== LOC100799923, Enoyl reductase (ER) domain-containing protein in Glycine max ==

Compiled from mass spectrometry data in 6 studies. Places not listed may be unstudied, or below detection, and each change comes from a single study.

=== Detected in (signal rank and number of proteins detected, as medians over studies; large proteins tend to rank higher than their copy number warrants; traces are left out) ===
  alternative protein food  #950 of 4300 (1 study)
  seed  #870 of 3500 (1 study)
  tofu  #590 of 1300 (1 study)
  leaf  #1500 of 7200 (1 study)
  miso (microbial community with Glycine max)  #620 of 1200 (1 study)
  tempeh (microbial community with Glycine max)  #670 of 1100 (1 study)
  root  #2100 of 5500 (1 study)
  radicle  #1900 of 3100 (1 study)